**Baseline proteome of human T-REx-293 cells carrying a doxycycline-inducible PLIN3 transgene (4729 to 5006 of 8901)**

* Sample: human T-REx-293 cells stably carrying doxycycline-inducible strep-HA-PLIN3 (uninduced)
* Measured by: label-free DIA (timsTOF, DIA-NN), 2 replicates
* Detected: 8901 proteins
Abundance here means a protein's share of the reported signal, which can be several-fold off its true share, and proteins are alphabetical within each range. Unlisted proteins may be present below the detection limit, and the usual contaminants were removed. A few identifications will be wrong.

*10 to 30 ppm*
* ABCB6 (ATP-binding cassette sub-family B member 6) [Q9NP58]
* ABL2 (Tyrosine-protein kinase ABL2) [P42684]
* ADGRL2 (Adhesion G protein-coupled receptor L2) [O95490]
* AFF2 (AF4/FMR2 family member 2) [P51816]
* AGA (N(4)-(beta-N-acetylglucosaminyl)-L-asparaginase) [P20933]
* AGTPBP1 (Cytosolic carboxypeptidase 1) [Q9UPW5]
* AKT1 (RAC-alpha serine/threonine-protein kinase) [P31749]
* AKTIP (AKT-interacting protein) [Q9H8T0]
* ALG11 (GDP-Man:Man(3)GlcNAc(2)-PP-Dol alpha-1,2-mannosyltransferase) [Q2TAA5]
* AMZ2 (Archaemetzincin-2) [Q86W34]
* ANKRD52 (Serine/threonine-protein phosphatase 6 regulatory ankyrin repeat subunit C) [Q8NB46]
* AP4E1 (AP-4 complex subunit epsilon-1) [Q9UPM8]
* ARHGEF11 (Rho guanine nucleotide exchange factor 11) [O15085]
* ARV1 (Protein ARV1) [Q9H2C2]
* ATE1 (Arginyl-tRNA--protein transferase 1) [O95260]
* ATF7 (Cyclic AMP-dependent transcription factor ATF-7) [P17544]
* ATP4A (Potassium-transporting ATPase alpha chain 1) [P20648]
* ATP6V1F (V-type proton ATPase subunit F) [Q16864]
* ATRN (Attractin) [O75882]
* B3GLCT (Beta-1,3-glucosyltransferase) [Q6Y288]
* BBS2 (BBSome complex member BBS2) [Q9BXC9]
* BCL7C (B-cell CLL/lymphoma 7 protein family member C) [Q8WUZ0]
* BCORL1 (BCL-6 corepressor-like protein 1) [Q5H9F3]
* BLOC1S5 (Biogenesis of lysosome-related organelles complex 1 subunit 5) [Q8TDH9]
* C11orf68 (UPF0696 protein C11orf68) [Q9H3H3]
* C3 (Complement C3) [P01024]
* CAMSAP1 (Calmodulin-regulated spectrin-associated protein 1) [Q5T5Y3]
* CBX2 (Chromobox protein homolog 2) [Q14781]
* CCDC117 (Coiled-coil domain-containing protein 117) [Q8IWD4]
* CCDC97 (Coiled-coil domain-containing protein 97) [Q96F63]
* CCNC (Cyclin-C) [P24863]
* CCNL1 (Cyclin-L1) [Q9UK58]
* CDCA2 (Cell division cycle-associated protein 2) [Q69YH5]
* CDCA7L (Cell division cycle-associated 7-like protein) [Q96GN5]
* CEP135 (Centrosomal protein of 135 kDa) [Q66GS9]
* CETN3 (Centrin-3) [O15182]
* CFAP36 (Cilia- and flagella-associated protein 36) [Q96G28]
* CHST14 (Carbohydrate sulfotransferase 14) [Q8NCH0]
* CIAO2B (Cytosolic iron-sulfur assembly component 2B) [Q9Y3D0]
* CIAO3 (Cytosolic iron-sulfur assembly component 3) [Q9H6Q4]
* CIP2A (Protein CIP2A) [Q8TCG1]
* CIZ1 (Cip1-interacting zinc finger protein) [Q9ULV3]
* CLASRP (CLK4-associating serine/arginine rich protein) [Q8N2M8]
* CLK3 (Dual specificity protein kinase CLK3) [P49761]
* CMTM6 (CKLF-like MARVEL transmembrane domain-containing protein 6) [Q9NX76]
* COL14A1 (Collagen alpha-1(XIV) chain) [Q05707]
* COMMD9 (COMM domain-containing protein 9) [Q9P000]
* COX16 (Cytochrome c oxidase assembly protein COX16 homolog, mitochondrial) [Q9P0S2]
* COX18 (Cytochrome c oxidase assembly protein COX18, mitochondrial) [Q8N8Q8]
* CRBN (Protein cereblon) [Q96SW2]
* CSNK1G2/CSNK1G1/CSNK1G3 (Casein kinase I isoform gamma-2) [P78368]
* CTDP1 (RNA polymerase II subunit A C-terminal domain phosphatase) [Q9Y5B0]
* CUEDC2 (CUE domain-containing protein 2) [Q9H467]
* CXXC1 (CXXC-type zinc finger protein 1) [Q9P0U4]
* DDHD2 (Triacylglycerol hydrolase DDHD2) [O94830]
* DENND10 (DENN domain-containing protein 10) [Q8TCE6]
* DHRS4 (Dehydrogenase/reductase SDR family member 4) [Q9BTZ2]
* DIRAS1 (GTP-binding protein Di-Ras1) [O95057]
* DLG3 (Disks large homolog 3) [Q92796]
* DTNA (Dystrobrevin alpha) [Q9Y4J8]
* DUS1L (tRNA-dihydrouridine(16/17) synthase [NAD(P)(+)]-like) [Q6P1R4]
* E2F3 (Transcription factor E2F3) [O00716]
* EFCAB5 (EF-hand calcium-binding domain-containing protein 5) [A4FU69]
* EFHD1 (EF-hand domain-containing protein D1) [Q9BUP0]
* EHBP1L1 (EH domain-binding protein 1-like protein 1) [Q8N3D4]
* EIF2AK4 (eIF-2-alpha kinase GCN2) [Q9P2K8]
* ELP6 (Elongator complex protein 6) [Q0PNE2]
* EPM2AIP1 (EPM2A-interacting protein 1) [Q7L775]
* ESRRA (Steroid hormone receptor ERR1) [P11474]
* EYA3 (Protein phosphatase EYA3) [Q99504]
* FBRS (Probable fibrosin-1) [Q9HAH7]
* FBXL20 (F-box/LRR-repeat protein 20) [Q96IG2]
* FILIP1 (Filamin-A-interacting protein 1) [Q7Z7B0]
* FKBP9 (Peptidyl-prolyl cis-trans isomerase FKBP9) [O95302]
* FNDC3A (Fibronectin type-III domain-containing protein 3A) [Q9Y2H6]
* FSAF1 (40S small subunit processome assembly factor 1) [Q8NDD1]
* FSD1 (Fibronectin type III and SPRY domain-containing protein 1) [Q9BTV5]
* FXN (Frataxin, mitochondrial) [Q16595]
* GARRE1 (Granule associated Rac and RHOG effector protein 1) [O15063]
* GJA1 (Gap junction alpha-1 protein) [P17302]
* GOLPH3L (Golgi phosphoprotein 3-like) [Q9H4A5]
* GPAM (Glycerol-3-phosphate acyltransferase 1, mitochondrial) [Q9HCL2]
* GPRIN1 (G protein-regulated inducer of neurite outgrowth 1) [Q7Z2K8]
* GPX8 (Probable glutathione peroxidase 8) [Q8TED1]
* GTF2E2 (Transcription initiation factor IIE subunit beta) [P29084]
* GTPBP2 (GTP-binding protein 2) [Q9BX10]
* HAUS2 (HAUS augmin-like complex subunit 2) [Q9NVX0]
* HAUS3 (HAUS augmin-like complex subunit 3) [Q68CZ6]
* HCFC2 (Host cell factor 2) [Q9Y5Z7]
* HDAC3 (Histone deacetylase 3) [O15379]
* HEMK2 (Methyltransferase HEMK2) [Q9Y5N5]
* HERC5 (E3 ISG15--protein ligase HERC5) [Q9UII4]
* HGH1 (Protein HGH1 homolog) [Q9BTY7]
* HMOX1 (Heme oxygenase 1) [P09601]
* HOXD10 (Homeobox protein Hox-D10) [P28358]
* HSD17B7 (3-keto-steroid reductase/17-beta-hydroxysteroid dehydrogenase 7) [P56937]
* HSPA13 (Heat shock 70 kDa protein 13) [P48723]
* IFT56 (Intraflagellar transport protein 56) [A0AVF1]
* IKBKB (Inhibitor of nuclear factor kappa-B kinase subunit beta) [O14920]
* ING4 (Inhibitor of growth protein 4) [Q9UNL4]
* INTS1 (Integrator complex subunit 1) [Q8N201]
* INTS9 (Integrator complex subunit 9) [Q9NV88]
* IPO13 (Importin-13) [O94829]
* IRF3 (Interferon regulatory factor 3) [Q14653]
* ITM2C (Integral membrane protein 2C) [Q9NQX7]
* ITPRIP (Inositol 1,4,5-trisphosphate receptor-interacting protein) [Q8IWB1]
* JMJD4 (2-oxoglutarate and iron-dependent oxygenase JMJD4) [Q9H9V9]
* JPH1 (Junctophilin-1) [Q9HDC5]
* KAT6A (Histone acetyltransferase KAT6A) [Q92794]
* KCMF1 (E3 ubiquitin-protein ligase KCMF1) [Q9P0J7]
* KIAA1671 (Uncharacterized protein KIAA1671) [Q9BY89]
* KIDINS220 (Kinase D-interacting substrate of 220 kDa) [Q9ULH0]
* LIMD1 (LIM domain-containing protein 1) [Q9UGP4]
* LRCH2 (Leucine-rich repeat and calponin homology domain-containing protein 2) [Q5VUJ6]
* MAP3K7 (Mitogen-activated protein kinase kinase kinase 7) [O43318]
* MAP4K4 (Mitogen-activated protein kinase kinase kinase kinase 4) [O95819]
* MARS2 (Methionine--tRNA ligase, mitochondrial) [Q96GW9]
* MBD2 (Methyl-CpG-binding domain protein 2) [Q9UBB5]
* MCM10 (Protein MCM10 homolog) [Q7L590]
* MCM3AP (Germinal-center associated nuclear protein) [O60318]
* MECR (Enoyl-[acyl-carrier-protein] reductase, mitochondrial) [Q9BV79]
* MED14 (Mediator of RNA polymerase II transcription subunit 14) [O60244]
* MED18 (Mediator of RNA polymerase II transcription subunit 18) [Q9BUE0]
* MEMO1 (Protein MEMO1) [Q9Y316]
* METTL15 (12S rRNA N(4)-cytidine methyltransferase METTL15) [A6NJ78]
* METTL16 (RNA N(6)-adenosine-methyltransferase METTL16) [Q86W50]
* MFSD5 (Molybdate-anion transporter) [Q6N075]
* MGA (MAX gene-associated protein) [Q8IWI9]
* MIB1 (E3 ubiquitin-protein ligase MIB1) [Q86YT6]
* MIDEAS (Mitotic deacetylase-associated SANT domain protein) [Q6PJG2]
* MIS12 (Protein MIS12 homolog) [Q9H081]
* MKLN1 (Muskelin) [Q9UL63]
* MOCS2 (Molybdopterin synthase catalytic subunit) [O96007]
* MORC3 (MORC family CW-type zinc finger protein 3) [Q14149]
* MPV17L2 (Mpv17-like protein 2) [Q567V2]
* MRPS16 (Small ribosomal subunit protein bS16m) [Q9Y3D3]
* MTERF1 (Transcription termination factor 1, mitochondrial) [Q99551]
* MTMR14 (Phosphatidylinositol-3,5-bisphosphate 3-phosphatase MTMR14) [Q8NCE2]
* MVB12A (Multivesicular body subunit 12A) [Q96EY5]
* NAGA (Alpha-N-acetylgalactosaminidase) [P17050]
* NCOR2 (Nuclear receptor corepressor 2) [Q9Y618]
* NDEL1 (Nuclear distribution protein nudE-like 1) [Q9GZM8]
* NDUFB7 (NADH dehydrogenase [ubiquinone] 1 beta subcomplex subunit 7) [P17568]
* NDUFB8 (NADH dehydrogenase [ubiquinone] 1 beta subcomplex subunit 8, mitochondrial) [O95169]
* NFKB2 (Nuclear factor NF-kappa-B p100 subunit) [Q00653]
* NID1 (Nidogen-1) [P14543]
* NKIRAS2 (NF-kappa-B inhibitor-interacting Ras-like protein 2) [Q9NYR9]
* NOA1 (Nitric oxide-associated protein 1) [Q8NC60]
* NOPCHAP1 (NOP protein chaperone 1) [Q8N5I9]
* NPAT (Protein NPAT) [Q14207]
* NR3C1 (Glucocorticoid receptor) [P04150]
* NSD3 (Histone-lysine N-methyltransferase NSD3) [Q9BZ95]
* OSBPL2 (Oxysterol-binding protein-related protein 2) [Q9H1P3]
* OSBPL6 (Oxysterol-binding protein-related protein 6) [Q9BZF3]
* OVCA2 (Esterase OVCA2) [Q8WZ82]
* PALM2AKAP2 (PALM2-AKAP2 fusion protein) [Q9Y2D5]
* PALS1 (Protein PALS1) [Q8N3R9]
* PAN2 (PAN2-PAN3 deadenylation complex catalytic subunit PAN2) [Q504Q3]
* PBXIP1 (Pre-B-cell leukemia transcription factor-interacting protein 1) [Q96AQ6]
* PCCB (Propionyl-CoA carboxylase beta chain, mitochondrial) [P05166]
* PDK1 ([Pyruvate dehydrogenase (acetyl-transferring)] kinase isozyme 1, mitochondrial) [Q15118]
* PDZD8 (PDZ domain-containing protein 8) [Q8NEN9]
* PEX3 (Peroxisomal biogenesis factor 3) [P56589]
* PHF2 (Lysine-specific demethylase PHF2) [O75151]
* PI4KB (Phosphatidylinositol 4-kinase beta) [Q9UBF8]
* PIK3CG (Phosphatidylinositol 4,5-bisphosphate 3-kinase catalytic subunit gamma isoform) [P48736]
* PIK3R2 (Phosphatidylinositol 3-kinase regulatory subunit beta) [O00459]
* PLA2G4B (Cytosolic phospholipase A2 beta) [P0C869]
* PLEKHA5 (Pleckstrin homology domain-containing family A member 5) [Q9HAU0]
* PMS1 (PMS1 protein homolog 1) [P54277]
* POC5 (Centrosomal protein POC5) [Q8NA72]
* POLR2D (DNA-directed RNA polymerase II subunit RPB4) [O15514]
* POLR2I (DNA-directed RNA polymerase II subunit RPB9) [P36954]
* POLR3H (DNA-directed RNA polymerase III subunit RPC8) [Q9Y535]
* PPFIBP1 (Liprin-beta-1) [Q86W92]
* PPP1R2 (Protein phosphatase inhibitor 2) [P41236]
* PPP2R5A (Serine/threonine-protein phosphatase 2A 56 kDa regulatory subunit alpha isoform) [Q15172]
* PRPF18 (Pre-mRNA-splicing factor 18) [Q99633]
* PSME4 (Proteasome activator complex subunit 4) [Q14997]
* PSRC1 (Proline/serine-rich coiled-coil protein 1) [Q6PGN9]
* PTGR2 (Prostaglandin reductase 2) [Q8N8N7]
* PTP4A1 (Protein tyrosine phosphatase type IVA 1) [Q93096]
* PTPN14 (Tyrosine-protein phosphatase non-receptor type 14) [Q15678]
* RAB2B (Ras-related protein Rab-2B) [Q8WUD1]
* RAB38 (Ras-related protein Rab-38) [P57729]
* RABGEF1 (Rab5 GDP/GTP exchange factor) [Q9UJ41]
* RALGAPA2 (Ral GTPase-activating protein subunit alpha-2) [Q2PPJ7]
* RALGAPB (Ral GTPase-activating protein subunit beta) [Q86X10]
* RB1 (Retinoblastoma-associated protein) [P06400]
* RCOR3 (REST corepressor 3) [Q9P2K3]
* RECQL5 (ATP-dependent DNA helicase Q5) [O94762]
* REEP1 (Receptor expression-enhancing protein 1) [Q9H902]
* RIOX2 (Ribosomal oxygenase 2) [Q8IUF8]
* RNF14 (E3 ubiquitin-protein ligase RNF14) [Q9UBS8]
* RNF213 (E3 ubiquitin-protein ligase RNF213) [Q63HN8]
* RPL36AL (Ribosomal protein eL42-like) [Q969Q0]
* RPS6KB2 (Ribosomal protein S6 kinase beta-2) [Q9UBS0]
* RYBP (RING1 and YY1-binding protein) [Q8N488]
* SAP130 (Histone deacetylase complex subunit SAP130) [Q9H0E3]
* SATB2 (DNA-binding protein SATB2) [Q9UPW6]
* SCRN3 (Secernin-3) [Q0VDG4]
* SDHD (Succinate dehydrogenase [ubiquinone] cytochrome b small subunit, mitochondrial) [O14521]
* SESN3 (Sestrin-3) [P58005]
* SETD2 (Histone-lysine N-methyltransferase SETD2) [Q9BYW2]
* SH3PXD2A (SH3 and PX domain-containing protein 2A) [Q5TCZ1]
* SIRT1 (NAD-dependent protein deacetylase sirtuin-1) [Q96EB6]
* SIRT3 (NAD-dependent protein deacetylase sirtuin-3, mitochondrial) [Q9NTG7]
* SKA1 (SKA complex subunit 1) [Q96BD8]
* SLBP (Histone RNA hairpin-binding protein) [Q14493]
* SLC16A7 (Monocarboxylate transporter 2) [O60669]
* SLC19A1 (Reduced folate transporter) [P41440]
* SLC25A15 (Mitochondrial ornithine transporter 1) [Q9Y619]
* SLC25A16 (Solute carrier family 25 member 16) [P16260]
* SLC25A33 (Solute carrier family 25 member 33) [Q9BSK2]
* SLC30A6 (Zinc transporter 6) [Q6NXT4]
* SLC6A15 (Sodium-dependent neutral amino acid transporter B(0)AT2) [Q9H2J7]
* SPIN1 (Spindlin-1) [Q9Y657]
* SPRY4 (Protein sprouty homolog 4) [Q9C004]
* SPRYD7 (SPRY domain-containing protein 7) [Q5W111]
* STAM2 (Signal transducing adapter molecule 2) [O75886]
* STARD7 (StAR-related lipid transfer protein 7, mitochondrial) [Q9NQZ5]
* STK38 (Serine/threonine-protein kinase 38) [Q15208]
* STRIP1 (Striatin-interacting protein 1) [Q5VSL9]
* STX10 (Syntaxin-10) [O60499]
* STX18 (Syntaxin-18) [Q9P2W9]
* STX6 (Syntaxin-6) [O43752]
* STXBP4 (Syntaxin-binding protein 4) [Q6ZWJ1]
* SVIP (Small VCP/p97-interacting protein) [Q8NHG7]
* TAF6L (TAF6-like RNA polymerase II p300/CBP-associated factor-associated factor 65 kDa subunit 6L) [Q9Y6J9]
* TAP1 (Antigen peptide transporter 1) [Q03518]
* TCF25 (Ribosome quality control complex subunit TCF25) [Q9BQ70]
* TDP2 (Tyrosyl-DNA phosphodiesterase 2) [O95551]
* TECPR1 (Tectonin beta-propeller repeat-containing protein 1) [Q7Z6L1]
* TEDC1 (Tubulin epsilon and delta complex protein 1) [Q86SX3]
* TFAP4 (Transcription factor AP-4) [Q01664]
* TG (Thyroglobulin) [P01266]
* THAP11 (THAP domain-containing protein 11) [Q96EK4]
* THEM4 (Acyl-coenzyme A thioesterase THEM4) [Q5T1C6]
* TMEM102 (Transmembrane protein 102) [Q8N9M5]
* TMEM19 (Transmembrane protein 19) [Q96HH6]
* TNFRSF10D (Tumor necrosis factor receptor superfamily member 10D) [Q9UBN6]
* TOM1 (Target of Myb1 membrane trafficking protein) [O60784]
* TRAPPC1 (Trafficking protein particle complex subunit 1) [Q9Y5R8]
* TRAPPC13 (Trafficking protein particle complex subunit 13) [A5PLN9]
* TRAPPC2L (Trafficking protein particle complex subunit 2-like protein) [Q9UL33]
* TRAPPC8 (Trafficking protein particle complex subunit 8) [Q9Y2L5]
* TRIM11 (E3 ubiquitin-protein ligase TRIM11) [Q96F44]
* TRIM65 (E3 ubiquitin-protein ligase TRIM65) [Q6PJ69]
* TSC22D2 (TSC22 domain family protein 2) [O75157]
* TTC27 (Tetratricopeptide repeat protein 27) [Q6P3X3]
* TTC38 (Tetratricopeptide repeat protein 38) [Q5R3I4]
* TTC5 (Tetratricopeptide repeat protein 5) [Q8N0Z6]
* TTF1 (Transcription termination factor 1) [Q15361]
* TUT7 (Terminal uridylyltransferase 7) [Q5VYS8]
* TWNK (Twinkle mtDNA helicase) [Q96RR1]
* TXNDC15 (Thioredoxin domain-containing protein 15) [Q96J42]
* TYSND1 (Peroxisomal leader peptide-processing protease) [Q2T9J0]
* TYW3 (tRNA wybutosine-synthesizing protein 3 homolog) [Q6IPR3]
* UBR1 (E3 ubiquitin-protein ligase UBR1) [Q8IWV7]
* UBXN8 (UBX domain-containing protein 8) [O00124]
* UCKL1 (Uridine-cytidine kinase-like 1) [Q9NWZ5]
* USE1 (Vesicle transport protein USE1) [Q9NZ43]
* USF2 (Upstream stimulatory factor 2) [Q15853]
* VPS36 (Vacuolar protein-sorting-associated protein 36) [Q86VN1]
* VPS72 (Vacuolar protein sorting-associated protein 72 homolog) [Q15906]
* WDFY3 (WD repeat and FYVE domain-containing protein 3) [Q8IZQ1]
* WDR20 (WD repeat-containing protein 20) [Q8TBZ3]
* XPO4 (Exportin-4) [Q9C0E2]
* YIPF2 (Protein YIPF2) [Q9BWQ6]
* ZBTB8OS (Protein archease) [Q8IWT0]
* ZC3H12C (Probable ribonuclease ZC3H12C) [Q9C0D7]
* ZCCHC17 (Zinc finger CCHC domain-containing protein 17) [Q9NP64]
* ZGPAT (Zinc finger CCCH-type with G patch domain-containing protein) [Q8N5A5]
* ZNF609 (Zinc finger protein 609) [O15014]
* ZNF724 (Zinc finger protein 724) [A8MTY0]
* ZNF771 (Zinc finger protein 771) [Q7L3S4]
* ZNRD2 (Protein ZNRD2) [O60232]
* ZZZ3 (ZZ-type zinc finger-containing protein 3) [Q8IYH5]